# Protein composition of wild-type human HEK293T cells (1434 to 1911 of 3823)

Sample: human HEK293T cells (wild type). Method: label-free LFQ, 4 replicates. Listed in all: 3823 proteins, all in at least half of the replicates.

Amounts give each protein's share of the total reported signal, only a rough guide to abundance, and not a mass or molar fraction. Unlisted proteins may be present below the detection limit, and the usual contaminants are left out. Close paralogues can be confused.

IDH3G (Isocitrate dehydrogenase [NAD] subunit gamma, mitochondrial): 81 ppm; HMBS (Porphobilinogen deaminase): 81 ppm; MAP2K1 (Dual specificity mitogen-activated protein kinase kinase 1): 81 ppm; LAMP2 (Lysosome-associated membrane glycoprotein 2): 80 ppm, detected in 3 of 4; POLDIP3 (Polymerase delta-interacting protein 3): 80 ppm; KIFBP (KIF-binding protein): 80 ppm; SH3BGRL (Adapter SH3BGRL): 80 ppm; DDI2 (Protein DDI1 homolog 2): 80 ppm; NPLOC4 (Nuclear protein localization protein 4 homolog): 80 ppm; RBM17 (Splicing factor 45): 80 ppm; TMED2 (Transmembrane emp24 domain-containing protein 2): 80 ppm; SMS (Spermine synthase): 79 ppm; NUP214 (Nuclear pore complex protein Nup214): 79 ppm; SNX12 (Sorting nexin-12): 79 ppm; VPS4A (Vacuolar protein sorting-associated protein 4A): 79 ppm; WDR18 (WD repeat-containing protein 18): 79 ppm; GSR (Glutathione reductase, mitochondrial): 79 ppm; DDX20 (Probable ATP-dependent RNA helicase DDX20): 79 ppm; CGGBP1 (CGG triplet repeat-binding protein 1): 79 ppm; ACADVL (Very long-chain specific acyl-CoA dehydrogenase, mitochondrial): 79 ppm; HEXB (Beta-hexosaminidase subunit beta): 79 ppm; PTPA (Serine/threonine-protein phosphatase 2A activator): 79 ppm.
PRKACA (cAMP-dependent protein kinase catalytic subunit alpha): 79 ppm; BCAS2 (Pre-mRNA-splicing factor SPF27): 78 ppm; UBQLN4 (Ubiquilin-4): 78 ppm; DCXR (L-xylulose reductase): 78 ppm; LAMTOR3 (Ragulator complex protein LAMTOR3): 78 ppm; DIABLO (Diablo IAP-binding mitochondrial protein): 78 ppm; XPO7 (Exportin-7): 78 ppm; UROD (Uroporphyrinogen decarboxylase): 78 ppm; SSBP1 (Single-stranded DNA-binding protein, mitochondrial): 78 ppm; SRPRB (Signal recognition particle receptor subunit beta): 78 ppm; GMPPB (Mannose-1-phosphate guanylyltransferase catalytic subunit beta): 78 ppm; VAMP7 (Vesicle-associated membrane protein 7): 78 ppm; AP1G1 (AP-1 complex subunit gamma-1): 77 ppm; PSME2 (Proteasome activator complex subunit 2): 77 ppm; CSK (Tyrosine-protein kinase CSK): 77 ppm; RPS29 (Small ribosomal subunit protein uS14): 77 ppm; FLII (Protein flightless-1 homolog): 77 ppm; UFM1 (Ubiquitin-fold modifier 1): 77 ppm; UBA5 (Ubiquitin-like modifier-activating enzyme 5): 77 ppm; PLAA (Phospholipase A-2-activating protein): 77 ppm; TKFC (Triokinase/FMN cyclase): 76 ppm; GBE1 (1,4-alpha-glucan-branching enzyme): 76 ppm.
SNX5 (Sorting nexin-5): 76 ppm; SCAF4 (SR-related and CTD-associated factor 4): 76 ppm; PGRMC1 (Membrane-associated progesterone receptor component 1): 76 ppm; ACAA2 (3-ketoacyl-CoA thiolase, mitochondrial): 76 ppm; ENO2 (Gamma-enolase): 76 ppm; YLPM1 (YLP motif-containing protein 1): 76 ppm; LRBA (Lipopolysaccharide-responsive and beige-like anchor protein): 76 ppm; RTCA (RNA 3'-terminal phosphate cyclase): 76 ppm; IMPA1 (Inositol monophosphatase 1): 76 ppm; HSPA14 (Heat shock 70 kDa protein 14): 75 ppm; DDX41 (Probable ATP-dependent RNA helicase DDX41): 75 ppm; LYPLA1 (Acyl-protein thioesterase 1): 75 ppm; TES (Testin): 75 ppm; AP2M1 (AP-2 complex subunit mu): 75 ppm; FAM120A (Constitutive coactivator of PPAR-gamma-like protein 1): 75 ppm; TMOD3 (Tropomodulin-3): 75 ppm; SEC16A (Protein transport protein Sec16A): 75 ppm; TIMM9 (Mitochondrial import inner membrane translocase subunit Tim9): 75 ppm; EFHD2 (EF-hand domain-containing protein D2): 75 ppm; NDUFB10 (NADH dehydrogenase [ubiquinone] 1 beta subcomplex subunit 10): 75 ppm; GGH (Gamma-glutamyl hydrolase): 75 ppm; MGST3 (Glutathione S-transferase 3, mitochondrial): 74 ppm.
DNTTIP2 (Deoxynucleotidyltransferase terminal-interacting protein 2): 74 ppm; GGCT (Gamma-glutamylcyclotransferase): 74 ppm; CSRP2 (Cysteine and glycine-rich protein 2): 74 ppm; PNPO (Pyridoxine-5'-phosphate oxidase): 74 ppm; GNG5 (Guanine nucleotide-binding protein G(I)/G(S)/G(O) subunit gamma-5): 74 ppm; FKBP8 (Peptidyl-prolyl cis-trans isomerase FKBP8): 74 ppm; UHRF1 (E3 ubiquitin-protein ligase UHRF1): 74 ppm; NDUFA5 (NADH dehydrogenase [ubiquinone] 1 alpha subcomplex subunit 5): 74 ppm; FAM162A (Protein FAM162A): 74 ppm; SEPHS1 (Selenide, water dikinase 1): 74 ppm; CRK (Adapter molecule crk): 74 ppm; RTN4 (Reticulon-4): 73 ppm; PBDC1 (Protein PBDC1): 73 ppm; TBRG4 (FAST kinase domain-containing protein 4): 73 ppm; POLR1C (DNA-directed RNA polymerases I and III subunit RPAC1): 73 ppm; WBP11 (WW domain-binding protein 11): 73 ppm; FMR1 (Fragile X messenger ribonucleoprotein 1): 73 ppm; LSM12 (Protein LSM12): 73 ppm; TP53BP1 (TP53-binding protein 1): 73 ppm; WDR75 (WD repeat-containing protein 75): 73 ppm; NVL (Nuclear valosin-containing protein-like): 73 ppm; UTP18 (U3 small nucleolar RNA-associated protein 18 homolog): 72 ppm.
FXR2 (RNA-binding protein FXR2): 72 ppm; KDM1A (Lysine-specific histone demethylase 1A): 72 ppm; MYCBP (c-Myc-binding protein): 72 ppm, detected in 3 of 4; TFG (Protein TFG): 72 ppm; FDXR (NADPH:adrenodoxin oxidoreductase, mitochondrial): 72 ppm; GNG12 (Guanine nucleotide-binding protein G(I)/G(S)/G(O) subunit gamma-12): 72 ppm; PKN2 (Serine/threonine-protein kinase N2): 72 ppm; AQR (RNA helicase aquarius): 72 ppm; CARHSP1 (Calcium-regulated heat-stable protein 1): 72 ppm; HDDC2 (5'-deoxynucleotidase HDDC2): 72 ppm; NUP62 (Nuclear pore glycoprotein p62): 72 ppm; CSTF3 (Cleavage stimulation factor subunit 3): 72 ppm; CSTB (Cystatin-B): 72 ppm; RAB1A (Ras-related protein Rab-1A): 71 ppm; RPAP3 (RNA polymerase II-associated protein 3): 71 ppm; XPOT (Exportin-T): 71 ppm; HMOX2 (Heme oxygenase 2): 71 ppm; SUGP2 (SURP and G-patch domain-containing protein 2): 71 ppm; EIF2AK2 (Interferon-induced, double-stranded RNA-activated protein kinase): 71 ppm; GRSF1 (G-rich sequence factor 1): 70 ppm; ALDH6A1 (Methylmalonate-semialdehyde/malonate-semialdehyde dehydrogenase [acylating], mitochondrial): 70 ppm; LARS2 (Leucine--tRNA ligase, mitochondrial): 70 ppm.
EDC3 (Enhancer of mRNA-decapping protein 3): 70 ppm; EEA1 (Early endosome antigen 1): 70 ppm; MTA1 (Metastasis-associated protein MTA1): 70 ppm; SAMM50 (Sorting and assembly machinery component 50 homolog): 70 ppm; SYAP1 (Synapse-associated protein 1): 70 ppm; MMS19 (MMS19 nucleotide excision repair protein homolog): 70 ppm; PPP3CA (Protein phosphatase 3 catalytic subunit alpha): 70 ppm; WDR3 (WD repeat-containing protein 3): 70 ppm; HGS (Hepatocyte growth factor-regulated tyrosine kinase substrate): 69 ppm; VPS25 (Vacuolar protein-sorting-associated protein 25): 69 ppm; HYPK (Huntingtin-interacting protein K): 69 ppm; KPNA6 (Importin subunit alpha-7): 69 ppm; GYS1 (Glycogen [starch] synthase, muscle): 69 ppm; MRPS23 (Small ribosomal subunit protein mS23): 69 ppm; DAP3 (Small ribosomal subunit protein mS29): 69 ppm; CD59 (CD59 glycoprotein): 69 ppm; CHMP2B (Charged multivesicular body protein 2b): 69 ppm; FIP1L1 (Pre-mRNA 3'-end-processing factor FIP1): 69 ppm; UQCRQ (Cytochrome b-c1 complex subunit 8): 69 ppm; EIF2B1 (Translation initiation factor eIF2B subunit alpha): 69 ppm; RRP12 (RRP12-like protein): 69 ppm; PFDN5 (Prefoldin subunit 5): 69 ppm.
ADISSP (Adipose-secreted signaling protein): 68 ppm; TRAPPC3 (Trafficking protein particle complex subunit 3): 68 ppm; SREK1 (Splicing regulatory glutamine/lysine-rich protein 1): 68 ppm; NDUFA13 (NADH dehydrogenase [ubiquinone] 1 alpha subcomplex subunit 13): 68 ppm; UGP2 (UTP--glucose-1-phosphate uridylyltransferase): 68 ppm; PMPCB (Mitochondrial-processing peptidase subunit beta): 68 ppm; PPP6R3 (Serine/threonine-protein phosphatase 6 regulatory subunit 3): 68 ppm; SMAP (Small acidic protein): 68 ppm; PELP1 (Proline-, glutamic acid- and leucine-rich protein 1): 68 ppm; UCK2 (Uridine-cytidine kinase 2): 68 ppm; GOLGB1 (Golgin subfamily B member 1): 68 ppm; ABCD3 (ATP-binding cassette sub-family D member 3): 68 ppm; MOB1A/MOB1B (MOB kinase activator 1A): 68 ppm; PPP6C (Serine/threonine-protein phosphatase 6 catalytic subunit): 67 ppm; NUP43 (Nucleoporin Nup43): 67 ppm; DDAH1 (N(G),N(G)-dimethylarginine dimethylaminohydrolase 1): 67 ppm; CKS1B (Cyclin-dependent kinases regulatory subunit 1): 67 ppm; EGLN1 (Egl nine homolog 1): 67 ppm; ZNF24 (Zinc finger protein 24): 67 ppm; CCDC47 (PAT complex subunit CCDC47): 67 ppm; LSM14A (Protein LSM14 homolog A): 67 ppm; GLRX5 (Glutaredoxin-related protein 5, mitochondrial): 67 ppm.
USP39 (Ubiquitin carboxyl-terminal hydrolase 39): 67 ppm; CCDC12 (Coiled-coil domain-containing protein 12): 67 ppm; ANKFY1 (Rabankyrin-5): 67 ppm; NOL11 (Nucleolar protein 11): 67 ppm; NHLRC2 (NHL repeat-containing protein 2): 67 ppm; TSR1 (Pre-rRNA-processing protein TSR1 homolog): 66 ppm; RAB3GAP2 (Rab3 GTPase-activating protein non-catalytic subunit): 66 ppm; GPX4 (Phospholipid hydroperoxide glutathione peroxidase GPX4): 66 ppm; ZC3HAV1L (Zinc finger CCCH-type antiviral protein 1-like): 66 ppm; MACROH2A2 (Core histone macro-H2A.2): 66 ppm; NRDC (Nardilysin): 66 ppm; BRD4 (Bromodomain-containing protein 4): 66 ppm; GAPVD1 (GTPase-activating protein and VPS9 domain-containing protein 1): 66 ppm; TECR (Very-long-chain enoyl-CoA reductase): 66 ppm; TLE3 (Transducin-like enhancer protein 3): 66 ppm; NOC4L (Nucleolar complex protein 4 homolog): 65 ppm; HAGH (Hydroxyacylglutathione hydrolase, mitochondrial): 65 ppm; PSMF1 (Proteasome inhibitor PI31 subunit): 65 ppm; LAMTOR5 (Ragulator complex protein LAMTOR5): 65 ppm, detected in 3 of 4; POLR2H (DNA-directed RNA polymerases I, II, and III subunit RPABC3): 65 ppm; AFG3L2 (Mitochondrial inner membrane m-AAA protease component AFG3L2): 65 ppm; PSMG1 (Proteasome assembly chaperone 1): 65 ppm.
ALDH5A1 (Succinate-semialdehyde dehydrogenase, mitochondrial): 65 ppm; FKBP2 (Peptidyl-prolyl cis-trans isomerase FKBP2): 65 ppm; SELENOH (Selenoprotein H): 64 ppm; POLR2E (DNA-directed RNA polymerases I, II, and III subunit RPABC1): 64 ppm; CELF1 (CUGBP Elav-like family member 1): 64 ppm; NDUFA9 (NADH dehydrogenase [ubiquinone] 1 alpha subcomplex subunit 9, mitochondrial): 64 ppm; UBE2S (Ubiquitin-conjugating enzyme E2 S): 64 ppm; LLGL1 (Lethal(2) giant larvae protein homolog 1): 64 ppm; CHAF1B (Chromatin assembly factor 1 subunit B): 64 ppm; MRPS34 (Small ribosomal subunit protein mS34): 64 ppm; SIN3A (Paired amphipathic helix protein Sin3a): 64 ppm; NDUFA10 (NADH dehydrogenase [ubiquinone] 1 alpha subcomplex subunit 10, mitochondrial): 64 ppm; ARMT1 (Damage-control phosphatase ARMT1): 64 ppm; DECR1 (2,4-dienoyl-CoA reductase [(3E)-enoyl-CoA-producing], mitochondrial): 64 ppm; H1-10 (Histone H1.10): 64 ppm; TPP1 (Tripeptidyl-peptidase 1): 64 ppm; PDE12 (2',5'-phosphodiesterase 12): 64 ppm; PRPF3 (U4/U6 small nuclear ribonucleoprotein Prp3): 64 ppm; NCLN (BOS complex subunit NCLN): 63 ppm; NHP2 (H/ACA ribonucleoprotein complex subunit 2): 63 ppm; SCARB2 (Lysosome membrane protein 2): 63 ppm; TOR1AIP1 (Torsin-1A-interacting protein 1): 63 ppm.
ADRM1 (Proteasomal ubiquitin receptor ADRM1): 63 ppm; MSI2 (RNA-binding protein Musashi homolog 2): 63 ppm; PPIL1 (Peptidyl-prolyl cis-trans isomerase-like 1): 63 ppm; TRIR (Telomerase RNA component interacting RNase): 63 ppm; HRAS (GTPase HRas): 63 ppm; COA6 (Cytochrome c oxidase assembly factor 6 homolog): 63 ppm; RNF40 (E3 ubiquitin-protein ligase BRE1B): 63 ppm; ACSL3 (Fatty acid CoA ligase Acsl3): 63 ppm; PPP1R12A (Protein phosphatase 1 regulatory subunit 12A): 62 ppm; NUP107 (Nuclear pore complex protein Nup107): 62 ppm; GPKOW (G-patch domain and KOW motifs-containing protein): 62 ppm; ME2 (NAD-dependent malic enzyme, mitochondrial): 62 ppm; ENY2 (Transcription and mRNA export factor ENY2): 62 ppm; AAMP (Angio-associated migratory cell protein): 62 ppm; STAM (Signal transducing adapter molecule 1): 62 ppm; CUL3 (Cullin-3): 62 ppm; KPNA4 (Importin subunit alpha-3): 62 ppm; SETDB1 (Histone-lysine N-methyltransferase SETDB1): 62 ppm, detected in 2 of 4; PSPH (Phosphoserine phosphatase): 61 ppm; ATP5F1D (ATP synthase F(1) complex subunit delta, mitochondrial): 61 ppm, detected in 2 of 4; SLC4A1AP (Kanadaptin): 61 ppm; DHX16 (Pre-mRNA-splicing factor ATP-dependent RNA helicase DHX16): 61 ppm.
EIF4EBP1 (Eukaryotic translation initiation factor 4E-binding protein 1): 61 ppm; H0YC42 (Tumor protein D52): 61 ppm; TST (Thiosulfate sulfurtransferase): 61 ppm; MESD (LRP chaperone MESD): 61 ppm; NT5DC2 (5'-nucleotidase domain-containing protein 2): 61 ppm; DHCR7 (7-dehydrocholesterol reductase): 61 ppm; ACOT13 (Acyl-coenzyme A thioesterase 13): 61 ppm; TXLNG (Gamma-taxilin): 61 ppm; NDUFA6 (NADH dehydrogenase [ubiquinone] 1 alpha subcomplex subunit 6): 61 ppm; LIG3 (DNA ligase 3): 61 ppm; WDR5 (WD repeat-containing protein 5): 60 ppm; NDRG3 (Protein NDRG3): 60 ppm; ISYNA1 (Inositol-3-phosphate synthase 1): 60 ppm; FTO (Alpha-ketoglutarate-dependent dioxygenase FTO): 60 ppm; SEC23IP (SEC23-interacting protein): 60 ppm; NOC3L (Nucleolar complex protein 3 homolog): 60 ppm; LIG1 (DNA ligase 1): 60 ppm; DCPS (m7GpppX diphosphatase): 60 ppm; DUSP3 (Dual specificity protein phosphatase 3): 60 ppm; COA4 (Cytochrome c oxidase assembly factor 4 homolog, mitochondrial): 60 ppm; GPD1L (Glycerol-3-phosphate dehydrogenase 1-like protein): 60 ppm; POR (NADPH--cytochrome P450 reductase): 60 ppm.
HIBCH (3-hydroxyisobutyryl-CoA hydrolase, mitochondrial): 60 ppm; PDXP (Chronophin): 60 ppm; EXOSC9 (Exosome complex component RRP45): 59 ppm; PACSIN2 (Protein kinase C and casein kinase substrate in neurons protein 2): 59 ppm; RPS6KA3 (Ribosomal protein S6 kinase alpha-3): 59 ppm; LSM6 (U6 snRNA-associated Sm-like protein LSm6): 59 ppm; COPS8 (COP9 signalosome complex subunit 8): 59 ppm; NPC2 (NPC intracellular cholesterol transporter 2): 59 ppm; CAMK2G (Calcium/calmodulin-dependent protein kinase type II subunit gamma): 59 ppm; DCAF7 (DDB1- and CUL4-associated factor 7): 59 ppm; CAT (Catalase): 59 ppm; NUP50 (Nuclear pore complex protein Nup50): 59 ppm; MAZ (Myc-associated zinc finger protein): 59 ppm; LZTFL1 (Leucine zipper transcription factor-like protein 1): 59 ppm; PRC1 (Protein regulator of cytokinesis 1): 59 ppm; PRKAR1A (cAMP-dependent protein kinase type I-alpha regulatory subunit): 58 ppm; PUS7 (Pseudouridylate synthase 7 homolog): 58 ppm; MIX23 (Protein MIX23): 58 ppm; UBQLN1 (Ubiquilin-1): 58 ppm; CUL2 (Cullin-2): 58 ppm; ZNF638 (Zinc finger protein 638): 58 ppm; RIF1 (Telomere-associated protein RIF1): 58 ppm.
COIL (Coilin): 58 ppm; CPSF2 (Cleavage and polyadenylation specificity factor subunit 2): 58 ppm; CA8 (Carbonic anhydrase-related protein): 58 ppm; WDR26 (WD repeat-containing protein 26): 58 ppm; SMARCA1 (SWI/SNF-related matrix-associated actin-dependent regulator of chromatin subfamily A member 1): 58 ppm; SPART (Spartin): 58 ppm; THYN1 (Thymocyte nuclear protein 1): 58 ppm; GTF3C4 (General transcription factor 3C polypeptide 4): 58 ppm; ZC3H11A (Zinc finger CCCH domain-containing protein 11A): 58 ppm; AP3M1 (AP-3 complex subunit mu-1): 58 ppm; UQCR10 (Cytochrome b-c1 complex subunit 9): 57 ppm; EBP (3-beta-hydroxysteroid-Delta(8),Delta(7)-isomerase): 57 ppm; GAR1 (H/ACA ribonucleoprotein complex subunit 1): 57 ppm; GCLM (Glutamate--cysteine ligase regulatory subunit): 57 ppm; EHD1 (EH domain-containing protein 1): 57 ppm; OXCT1 (Succinyl-CoA:3-ketoacid coenzyme A transferase 1, mitochondrial): 57 ppm; CPT2 (Carnitine O-palmitoyltransferase 2, mitochondrial): 57 ppm; WRNIP1 (ATPase WRNIP1): 57 ppm; EMC1 (ER membrane protein complex subunit 1): 57 ppm; MOGS (Mannosyl-oligosaccharide glucosidase): 57 ppm; KIF2C (Kinesin-like protein KIF2C): 57 ppm; CLASP1 (CLIP-associating protein 1): 57 ppm.
ALCAM (CD166 antigen): 57 ppm; RPE (Ribulose-phosphate 3-epimerase): 57 ppm; WDR44 (WD repeat-containing protein 44): 56 ppm; SCO1 (Protein SCO1 homolog, mitochondrial): 56 ppm; DHX36 (ATP-dependent DNA/RNA helicase DHX36): 56 ppm; LRPAP1 (Alpha-2-macroglobulin receptor-associated protein): 56 ppm; UBXN7 (UBX domain-containing protein 7): 56 ppm; UTP15 (U3 small nucleolar RNA-associated protein 15 homolog): 56 ppm; MRPL53 (Large ribosomal subunit protein mL53): 56 ppm; CHMP5 (Charged multivesicular body protein 5): 56 ppm; ACSL4 (Long-chain-fatty-acid--CoA ligase 4): 56 ppm; NUP88 (Nuclear pore complex protein Nup88): 56 ppm; CHD1L (Chromodomain-helicase-DNA-binding protein 1-like): 56 ppm; RNF20 (E3 ubiquitin-protein ligase BRE1A): 56 ppm; EPHX1 (Epoxide hydrolase 1): 56 ppm; SNX3 (Sorting nexin-3): 56 ppm; XRCC1 (DNA repair protein XRCC1): 56 ppm; GIGYF2 (GRB10-interacting GYF protein 2): 56 ppm; CUTA (Protein CutA): 55 ppm; POFUT1 (GDP-fucose protein O-fucosyltransferase 1): 55 ppm; CRTAP (Cartilage-associated protein): 55 ppm; STX7 (Syntaxin-7): 55 ppm.
HECTD1 (E3 ubiquitin-protein ligase HECTD1): 55 ppm; PDLIM5 (PDZ and LIM domain protein 5): 55 ppm; RNASEH2A (Ribonuclease H2 subunit A): 55 ppm; CORO7 (Coronin-7): 54 ppm; STAT1 (Signal transducer and activator of transcription 1-alpha/beta): 54 ppm; YTHDF3 (YTH domain-containing family protein 3): 54 ppm; EXOSC7 (Exosome complex component RRP42): 54 ppm; DENR (Density-regulated protein): 54 ppm; RBX1 (E3 ubiquitin-protein ligase RBX1): 54 ppm; GTF2F1 (General transcription factor IIF subunit 1): 54 ppm; CYB5A (Cytochrome b5): 54 ppm; BACC1 (BPTF-associated chromatin complex component 1): 54 ppm; AAAS (Aladin): 54 ppm; RAP1B/RAP1BL (Ras-related protein Rap-1b): 54 ppm; TUBB4A (Tubulin beta-4A chain): 54 ppm; NUDCD2 (NudC domain-containing protein 2): 54 ppm; EMG1 (Ribosomal RNA small subunit methyltransferase NEP1): 54 ppm; SF3B4 (Splicing factor 3B subunit 4): 53 ppm; RRP9 (U3 small nucleolar RNA-interacting protein 2): 53 ppm; CRKL (Crk-like protein): 53 ppm; CTH (Cystathionine gamma-lyase): 53 ppm; MMTAG2 (Multiple myeloma tumor-associated protein 2): 53 ppm.
GTF3C1 (General transcription factor 3C polypeptide 1): 53 ppm; CAST (Calpastatin): 53 ppm; SEPTIN8 (Septin-8): 53 ppm; UTRN (Utrophin): 53 ppm; PLCG1 (1-phosphatidylinositol 4,5-bisphosphate phosphodiesterase gamma-1): 53 ppm; PPM1F (Protein phosphatase 1F): 53 ppm; ALDH3A2 (Aldehyde dehydrogenase family 3 member A2): 53 ppm; SNX1 (Sorting nexin-1): 52 ppm; ARL1 (ADP-ribosylation factor-like protein 1): 52 ppm; PRPSAP1 (Phosphoribosyl pyrophosphate synthase-associated protein 1): 52 ppm; CAMK2D (Calcium/calmodulin-dependent protein kinase type II subunit delta): 52 ppm; SMCHD1 (Structural maintenance of chromosomes flexible hinge domain-containing protein 1): 52 ppm; TPX2 (Targeting protein for Xklp2): 52 ppm; TICAM2/TMED7 (TIR domain-containing adapter molecule 2): 52 ppm; RPF2 (Ribosome production factor 2 homolog): 52 ppm; ATG3 (Ubiquitin-like-conjugating enzyme ATG3): 52 ppm; DNAJC2 (DnaJ homolog subfamily C member 2): 52 ppm; PPP1R14B (Protein phosphatase 1 regulatory subunit 14B): 52 ppm; FAF1 (FAS-associated factor 1): 52 ppm; UBLCP1 (Ubiquitin-like domain-containing CTD phosphatase 1): 51 ppm; TRIM33 (E3 ubiquitin-protein ligase TRIM33): 51 ppm; ANXA4 (Annexin A4): 51 ppm.
TWF1 (Twinfilin-1): 51 ppm; DNAJB11 (DnaJ homolog subfamily B member 11): 51 ppm; PBK (Lymphokine-activated killer T-cell-originated protein kinase): 51 ppm; GMDS (GDP-mannose 4,6 dehydratase): 51 ppm; MLEC (Malectin): 51 ppm; COASY (Bifunctional coenzyme A synthase): 50 ppm; SOD2 (Superoxide dismutase [Mn], mitochondrial): 50 ppm; ROCK1 (Rho-associated protein kinase 1): 50 ppm; GAMT (Guanidinoacetate N-methyltransferase): 50 ppm; EXOSC2 (Exosome complex component RRP4): 50 ppm; TNKS1BP1 (182 kDa tankyrase-1-binding protein): 50 ppm; LSM1 (U6 snRNA-associated Sm-like protein LSm1): 50 ppm; ITGB1 (Integrin beta-1): 50 ppm; RRS1 (Ribosome biogenesis regulatory protein homolog): 50 ppm; SKIC2 (Superkiller complex protein 2): 50 ppm; PPP1R7 (Protein phosphatase 1 regulatory subunit 7): 50 ppm; PM20D2 (Xaa-Arg dipeptidase): 50 ppm; ZMPSTE24 (CAAX prenyl protease 1 homolog): 50 ppm; HEBP2 (Heme-binding protein 2): 50 ppm; TMEM33 (Transmembrane protein 33): 50 ppm; NDUFA4 (Cytochrome c oxidase subunit NDUFA4): 50 ppm; TOLLIP (Toll-interacting protein): 50 ppm.
NDUFAF3 (NADH dehydrogenase [ubiquinone] 1 alpha subcomplex assembly factor 3): 50 ppm; CFAP298 (Cilia- and flagella-associated protein 298): 50 ppm; RDH11 (Retinol dehydrogenase 11): 50 ppm; KDM3B (Lysine-specific demethylase 3B): 50 ppm; HNRNPLL (Heterogeneous nuclear ribonucleoprotein L-like): 50 ppm; KIF4A (Chromosome-associated kinesin KIF4A): 49 ppm; HEBP1 (Heme-binding protein 1): 49 ppm; AHCYL1 (S-adenosylhomocysteine hydrolase-like protein 1): 49 ppm; FAHD2A/FAHD2B (Oxaloacetate tautomerase FAHD2A, mitochondrial): 49 ppm; RAP1GDS1 (Rap1 GTPase-GDP dissociation stimulator 1): 49 ppm; ATP6V0A1 (V-type proton ATPase 116 kDa subunit a 1): 49 ppm; ZNF703 (Zinc finger protein 703): 49 ppm; CHAMP1 (Chromosome alignment-maintaining phosphoprotein 1): 49 ppm; CBR3 (Carbonyl reductase [NADPH] 3): 49 ppm; PSAP (Prosaposin): 49 ppm; PDCD6 (Programmed cell death protein 6): 49 ppm; GLG1 (Golgi apparatus protein 1): 49 ppm; OSGEP (tRNA N6-adenosine threonylcarbamoyltransferase): 49 ppm; HAX1 (HCLS1-associated protein X-1): 49 ppm; HPF1 (Histone PARylation factor 1): 49 ppm; ALDH1A2 (Retinal dehydrogenase 2): 49 ppm; NUP37 (Nucleoporin Nup37): 49 ppm.
STXBP3 (Syntaxin-binding protein 3): 49 ppm; GTF3C5 (General transcription factor 3C polypeptide 5): 49 ppm; XAB2 (Pre-mRNA-splicing factor SYF1): 49 ppm; PPP1R2/PPP1R2B (Protein phosphatase inhibitor 2): 49 ppm; OGT (UDP-N-acetylglucosamine--peptide N-acetylglucosaminyltransferase 110 kDa subunit): 48 ppm; CMTR1 (Cap-specific mRNA (nucleoside-2'-O-)-methyltransferase 1): 48 ppm; TUBGCP2 (Gamma-tubulin complex component 2): 48 ppm; NUDCD3 (NudC domain-containing protein 3): 48 ppm; MTX1 (Metaxin-1): 48 ppm; EXOSC3 (Exosome complex component RRP40): 48 ppm; ARL6IP5 (PRA1 family protein 3): 48 ppm; PMVK (Phosphomevalonate kinase): 48 ppm; P3H1 (Prolyl 3-hydroxylase 1): 48 ppm; HLA-A (HLA class I histocompatibility antigen, A alpha chain): 48 ppm; NUP54 (Nucleoporin p54): 48 ppm; CIP2A (Protein CIP2A): 48 ppm; GNL1 (Guanine nucleotide-binding protein-like 1): 48 ppm; CAB39 (Calcium-binding protein 39): 48 ppm; PYM1 (Partner of Y14 and mago): 48 ppm; MTX2 (Metaxin-2): 48 ppm; PTPN1 (Tyrosine-protein phosphatase non-receptor type 1): 48 ppm; STX12 (Syntaxin-12): 48 ppm.
TNPO3 (Transportin-3): 48 ppm; KYAT3 (Kynurenine--oxoglutarate transaminase 3): 48 ppm; ASS1 (Argininosuccinate synthase): 48 ppm; HEXA (Beta-hexosaminidase subunit alpha): 48 ppm; GTF3C3 (General transcription factor 3C polypeptide 3): 48 ppm; CLPP (ATP-dependent Clp protease proteolytic subunit, mitochondrial): 48 ppm; PRKRA (Interferon-inducible double-stranded RNA-dependent protein kinase activator A): 48 ppm; GABARAPL2 (Gamma-aminobutyric acid receptor-associated protein-like 2): 47 ppm; SH3BGRL3 (SH3 domain-binding glutamic acid-rich-like protein 3): 47 ppm; CTPS2 (CTP synthase 2): 47 ppm; NSDHL (Sterol-4-alpha-carboxylate 3-dehydrogenase, decarboxylating): 47 ppm; CIAO2B (Cytosolic iron-sulfur assembly component 2B): 47 ppm; CADM1 (Cell adhesion molecule 1): 47 ppm; USP24 (Ubiquitin carboxyl-terminal hydrolase 24): 47 ppm; SLTM (SAFB-like transcription modulator): 47 ppm; NIF3L1 (NIF3-like protein 1): 47 ppm; ATL2 (Atlastin-2): 47 ppm, detected in 3 of 4; UGDH (UDP-glucose 6-dehydrogenase): 47 ppm; NIPSNAP2 (Protein NipSnap homolog 2): 47 ppm; SMARCC2 (SWI/SNF complex subunit SMARCC2): 46 ppm; PNO1 (RNA-binding protein PNO1): 46 ppm; RBM22 (Pre-mRNA-splicing factor RBM22): 46 ppm.
LSM7 (U6 snRNA-associated Sm-like protein LSm7): 46 ppm, detected in 3 of 4; SPCS2 (Signal peptidase complex subunit 2): 46 ppm; AP2A1 (AP-2 complex subunit alpha-1): 46 ppm; QRICH1 (Transcriptional regulator QRICH1): 46 ppm; TK1 (Thymidine kinase, cytosolic): 46 ppm; CD99 (CD99 antigen): 46 ppm; GAA (Lysosomal alpha-glucosidase): 46 ppm; CD276 (CD276 antigen): 46 ppm; PUM1 (Pumilio homolog 1): 46 ppm; TOMM40 (Mitochondrial import receptor subunit TOM40 homolog): 46 ppm; LIMA1 (LIM domain and actin-binding protein 1): 46 ppm; MYO1B (Unconventional myosin-Ib): 45 ppm; DAG1 (Dystroglycan 1): 45 ppm; COLGALT1 (Procollagen galactosyltransferase 1): 45 ppm; POLDIP2 (Polymerase delta-interacting protein 2): 45 ppm; ARL2 (ADP-ribosylation factor-like protein 2): 45 ppm; MRPL39 (Large ribosomal subunit protein mL39): 45 ppm; PFDN1 (Prefoldin subunit 1): 45 ppm; GPHN (Gephyrin): 45 ppm; DYNC1LI2 (Cytoplasmic dynein 1 light intermediate chain 2): 45 ppm; CDK11B (Cyclin-dependent kinase 11B): 45 ppm; ALKBH5 (RNA demethylase ALKBH5): 45 ppm.
ATAD1 (Outer mitochondrial transmembrane helix translocase): 45 ppm; RAB13 (Ras-related protein Rab-13): 45 ppm; TBL1XR1 (F-box-like/WD repeat-containing protein TBL1XR1): 45 ppm; SKIC3 (Superkiller complex protein 3): 45 ppm; EXOC4 (Exocyst complex component 4): 45 ppm; SHMT1 (Serine hydroxymethyltransferase, cytosolic): 45 ppm; FOXK1 (Forkhead box protein K1): 45 ppm; ZC3H4 (Zinc finger CCCH domain-containing protein 4): 45 ppm; SNX27 (Sorting nexin-27): 45 ppm; LYPLA2 (Acyl-protein thioesterase 2): 45 ppm; SMARCE1 (SWI/SNF-related matrix-associated actin-dependent regulator of chromatin subfamily E member 1): 45 ppm; AURKB (Aurora kinase B): 45 ppm; PLRG1 (Pleiotropic regulator 1): 45 ppm; AAMDC (Mth938 domain-containing protein): 44 ppm; DRG2 (Developmentally-regulated GTP-binding protein 2): 44 ppm; MPHOSPH10 (U3 small nucleolar ribonucleoprotein protein MPP10): 44 ppm.